**su(sable), Protein suppressor of sable, Drosophila melanogaster**

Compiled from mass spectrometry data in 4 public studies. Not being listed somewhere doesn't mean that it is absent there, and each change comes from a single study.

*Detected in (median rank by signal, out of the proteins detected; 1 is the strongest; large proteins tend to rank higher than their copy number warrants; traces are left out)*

• S2R+ cells; rank 3000 of 4200 (1 study)

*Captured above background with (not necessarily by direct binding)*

• oligo-dT polyA+ RNA pull-downs from Drosophila S2 cells; UV crosslinked vs non-crosslinked: quantified only in UV (n=3)
• anti-FLAG pull-downs from nuclear extracts of Drosophila S2 cells; FLAG-dIntS13 wild-type pull-down vs naive cells pull-down: 8.5× (n=3)
• streptavidin pull-downs of biotinylated proteins from Drosophila S2 cells; dSTING-MiniTurbo pull-down vs EGFP control: 29× (n=6)